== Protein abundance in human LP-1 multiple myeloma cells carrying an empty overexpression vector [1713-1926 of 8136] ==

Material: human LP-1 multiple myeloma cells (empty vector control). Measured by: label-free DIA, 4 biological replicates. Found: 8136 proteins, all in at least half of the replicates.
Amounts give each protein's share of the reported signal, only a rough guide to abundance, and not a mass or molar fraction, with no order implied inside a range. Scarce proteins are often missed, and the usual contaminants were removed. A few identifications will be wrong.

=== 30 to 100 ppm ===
Palmitoyl-protein thioesterase ABHD10, mitochondrial (ABHD10); Alpha-centractin (ACTR1A); Adipose-secreted signaling protein (ADISSP); DNA oxidative demethylase ALKBH2 (ALKBH2); AP-1 complex subunit gamma-1 (AP1G1); Acylamino-acid-releasing enzyme (APEH); Brefeldin A-inhibited guanine nucleotide-exchange protein 2 (ARFGEF2); Arfaptin-2 (ARFIP2); Armadillo repeat-containing protein 6 (ARMC6); Set1/Ash2 histone methyltransferase complex subunit ASH2 (ASH2L).
Atlastin-3 (ATL3); Ataxin-3 (ATXN3); 2-oxoisovalerate dehydrogenase subunit alpha, mitochondrial (BCKDHA); RecQ-like DNA helicase BLM (BLM); Polycomb complex protein BMI-1 (BMI1); UPF0488 protein C8orf33 (C8orf33); 3-oxoacyl-[acyl-carrier-protein] reductase (CBR4); Copper chaperone for superoxide dismutase (CCS); Leukocyte surface antigen CD47 (CD47); Chromosome alignment-maintaining phosphoprotein 1 (CHAMP1).
Chitinase domain-containing protein 1 (CHID1); Chloride intracellular channel protein 2 (CLIC2); CCHC-type zinc finger nucleic acid binding protein (CNBP); Bifunctional coenzyme A synthase (COASY); Catechol O-methyltransferase (COMT); Coatomer subunit gamma-2 (COPG2); COP9 signalosome complex subunit 7b (COPS7B); Cleavage and polyadenylation specificity factor subunit 1 (CPSF1); Cleavage and polyadenylation specificity factor subunit 3 (CPSF3); Cleavage stimulation factor subunit 1 (CSTF1).
Di-N-acetylchitobiase (CTBS); Cytochrome c (CYCS); Ubiquitin carboxyl-terminal hydrolase CYLD (CYLD); Dynactin subunit 1 (DCTN1); Probable ATP-dependent RNA helicase DDX10 (DDX10); ATP-dependent RNA helicase DDX50 (DDX50); DNA fragmentation factor subunit alpha (DFFA); Dimethyladenosine transferase (DIMT1); Exosome complex exonuclease RRP44 (DIS3); DnaJ homolog subfamily A member 3, mitochondrial (DNAJA3).
Deoxyribonuclease-2-alpha (DNASE2); DNA (cytosine-5)-methyltransferase 1 (DNMT1); Dolichol-phosphate mannosyltransferase subunit 1 (DPM1); Dipeptidyl peptidase 2 (DPP7); Enoyl-CoA delta isomerase 2 (ECI2); Translation initiation factor eIF2B subunit gamma (EIF2B3); Translation initiation factor eIF2B subunit epsilon (EIF2B5); Eukaryotic translation initiation factor 3 subunit M (EIF3M); ER membrane protein complex subunit 1 (EMC1); ER membrane protein complex subunit 2 (EMC2).
Emerin (EMD); Echinoderm microtubule-associated protein-like 1 (EML1); Echinoderm microtubule-associated protein-like 2 (EML2); Enolase-phosphatase E1 (ENOPH1); Transcription and mRNA export factor ENY2 (ENY2); Band 4.1-like protein 2 (EPB41L2); Endoplasmic reticulum aminopeptidase 1 (ERAP1); Exosome complex component CSL4 (EXOSC1); Exosome complex component 10 (EXOSC10); Exosome complex component RRP4 (EXOSC2).
Exosome complex component RRP41 (EXOSC4); Exosome complex component RRP46 (EXOSC5); FAS-associated factor 2 (FAF2); Protein FAM107B (FAM107B); Serine protease FAM111A (FAM111A); F-box/LRR-repeat protein 8 (FBXL8); Squalene synthase (FDFT1); Ferrochelatase, mitochondrial (FECH); Peptidyl-prolyl cis-trans isomerase FKBP9 (FKBP9); Formin-binding protein 1 (FNBP1).
N-acetylgalactosamine kinase (GALK2); Guanylate-binding protein 2 (GBP2); Elongation factor G, mitochondrial (GFM1); Beta-galactosidase (GLB1); Guanine nucleotide-binding protein-like 1 (GNL1); General transcription factor IIF subunit 2 (GTF2F2); GTP-binding protein 4 (GTPBP4); Glycogen [starch] synthase, muscle (GYS1); Hepatoma-derived growth factor-related protein 2 (HDGFL2); Protein HGH1 homolog (HGH1).
Protein Hikeshi (HIKESHI); Porphobilinogen deaminase (HMBS); Protein Hook homolog 3 (HOOK3); (3R)-3-hydroxyacyl-CoA dehydrogenase (HSD17B8); Voltage-gated hydrogen channel 1 (HVCN1); Insulin-degrading enzyme (IDE); U3 small nucleolar ribonucleoprotein protein IMP3 (IMP3); IST1 homolog (IST1); Pre-mRNA-splicing factor ISY1 homolog (ISY1); Kinesin-like protein KIF13B (KIF13B).
Kinesin-like protein KIF2A (KIF2A); Kinesin-like protein KIF2C (KIF2C); Kynurenine--oxoglutarate transaminase 3 (KYAT3); Ragulator complex protein LAMTOR1 (LAMTOR1); Legumain (LGMN); DNA ligase 3 (LIG3); Leucine-rich repeat-containing protein 40 (LRRC40); Protein MAK16 homolog (MAK16); Mastermind-like protein 1 (MAML1); Mediator of RNA polymerase II transcription subunit 12 (MED12).
Myocyte-specific enhancer factor 2D (MEF2D); Methionine aminopeptidase 2 (METAP2); tRNA (guanine-N(7)-)-methyltransferase (METTL1); Large ribosomal subunit protein mL53 (MRPL53); Large ribosomal subunit protein mL62 (MRPL58); Small ribosomal subunit protein uS11m (MRPS11); Monofunctional C1-tetrahydrofolate synthase, mitochondrial (MTHFD1L); Nuclear cap-binding protein subunit 2 (NCBP2); NADH dehydrogenase [ubiquinone] 1 alpha subcomplex subunit 13 (NDUFA13); NADH dehydrogenase [ubiquinone] 1 alpha subcomplex subunit 6 (NDUFA6).
NADH dehydrogenase [ubiquinone] 1 alpha subcomplex subunit 8 (NDUFA8); NADH dehydrogenase [ubiquinone] 1 alpha subcomplex assembly factor 3 (NDUFAF3); NADH dehydrogenase [ubiquinone] 1 beta subcomplex subunit 11, mitochondrial (NDUFB11); Protein NipSnap homolog 1 (NIPSNAP1); Notchless protein homolog 1 (NLE1); Nucleolar protein 3 (NOL3); U3 small nucleolar RNA-associated protein NOL7 (NOL7); Nucleobindin-1 (NUCB1); Nuclear pore complex protein Nup133 (NUP133); Nuclear pore complex protein Nup160 (NUP160).
Nuclear pore complex protein Nup214 (NUP214); Nucleoporin Nup37 (NUP37); Nucleoporin Nup43 (NUP43); Nucleoporin p58/p45 (NUP58); Nuclear RNA export factor 1 (NXF1); Opioid growth factor receptor (OGFR); UDP-N-acetylglucosamine--peptide N-acetylglucosaminyltransferase 110 kDa subunit (OGT); Origin recognition complex subunit 2 (ORC2); Proteasomal ATPase-associated factor 1 (PAAF1); RNA polymerase II-associated factor 1 homolog (PAF1).
P antigen family member 5 (PAGE5); Protein PBDC1 (PBDC1); Propionyl-CoA carboxylase beta chain, mitochondrial (PCCB); Phosphoenolpyruvate carboxykinase [GTP], mitochondrial (PCK2); Protein RRP5 homolog (PDCD11); Sister chromatid cohesion protein PDS5 homolog B (PDS5B); Proline-, glutamic acid- and leucine-rich protein 1 (PELP1); Membrane-associated progesterone receptor component 2 (PGRMC2); GPI-anchor transamidase component PIGT (PIGT); Putative phospholipase B-like 2 (PLBD2).
5'-3' exonuclease PLD3 (PLD3); Ribonucleases P/MRP protein subunit POP1 (POP1); NADPH--cytochrome P450 reductase (POR); Peptidyl-prolyl cis-trans isomerase G (PPIG); Serine/threonine-protein phosphatase 4 regulatory subunit 3A (PPP4R3A); Interferon-inducible double-stranded RNA-dependent protein kinase activator A (PRKRA); PC4 and SFRS1-interacting protein (PSIP1); Proteasome subunit beta type-6 (PSMB6); Proteasome subunit beta type-7 (PSMB7); 26S proteasome non-ATPase regulatory subunit 9 (PSMD9).
Serine/threonine-protein phosphatase 2A activator (PTPA); Pumilio homolog 3 (PUM3); Pseudouridylate synthase 1 homolog (PUS1); Periodic tryptophan protein 2 homolog (PWP2); Queuine tRNA-ribosyltransferase catalytic subunit 1 (QTRT1); Ras-related protein Rab-10 (RAB10); Ras-related protein Rab-8A (RAB8A); Rab-like protein 3 (RABL3); Ras-related protein Ral-A (RALA); RNA guanine-N7 methyltransferase activating subunit (RAMAC).
Ran-binding protein 3 (RANBP3); Serine hydrolase RBBP9 (RBBP9); Pre-mRNA-splicing factor RBM22 (RBM22); RNA-binding protein 26 (RBM26); Reticulocalbin-1 (RCN1); Receptor expression-enhancing protein 5 (REEP5); RanBP2-like and GRIP domain-containing protein 3 (RGPD3); Ribonuclease H2 subunit A (RNASEH2A); Ribosome production factor 2 homolog (RPF2); Ribosome-binding protein 1 (RRBP1).
Runt-related transcription factor 3 (RUNX3); Scaffold attachment factor B2 (SAFB2); Spliceosome associated factor 3, U4/U6 recycling protein (SART3); Ribosome maturation protein SBDS (SBDS); SR-related and CTD-associated factor 8 (SCAF8); Secernin-2 (SCRN2); ADP/ATP translocase 3 (SLC25A6); SAFB-like transcription modulator (SLTM); Mothers against decapentaplegic homolog 1 (SMAD1); Structural maintenance of chromosomes protein 2 (SMC2).
Sorting nexin-18 (SNX18); Sorting nexin-5 (SNX5); Sequestosome-1 (SQSTM1); Cohesin subunit SA-2 (STAG2); Transcription elongation factor SPT6 (SUPT6H); Transducin beta-like protein 3 (TBL3); Protein TFG (TFG); Trimethylguanosine synthase (TGS1); THO complex subunit 1 (THOC1); Thymocyte nuclear protein 1 (THYN1).
Mitochondrial import inner membrane translocase subunit Tim9 (TIMM9); Transducin-like enhancer protein 3 (TLE3); Voltage-gated monoatomic cation channel TMEM109 (TMEM109); Transmembrane protein 192 (TMEM192); Transportin-3 (TNPO3); Trafficking protein particle complex subunit 3 (TRAPPC3); tRNA (adenine(58)-N(1))-methyltransferase non-catalytic subunit TRM6 (TRMT6); Terminal uridylyltransferase 4 (TUT4); Twinfilin-2 (TWF2); Thymidylate synthase (TYMS).
Ubiquitin-like domain-containing CTD phosphatase 1 (UBLCP1); Ubiquitin carboxyl-terminal hydrolase 42 (USP42); Vesicle-associated membrane protein 3 (VAMP3); Vacuolar protein-sorting-associated protein 25 (VPS25); Actin nucleation-promoting factor WAS (WAS); WD repeat and HMG-box DNA-binding protein 1 (WDHD1); WD repeat-containing protein 5 (WDR5); WD repeat-containing protein 64 (WDR64); WD repeat-containing protein 74 (WDR74); Protein Wiz (WIZ).
Pre-mRNA-splicing regulator WTAP (WTAP); Exportin-7 (XPO7); Zinc finger CCCH domain-containing protein 15 (ZC3H15); Zinc finger protein ZPR1 (ZPR1).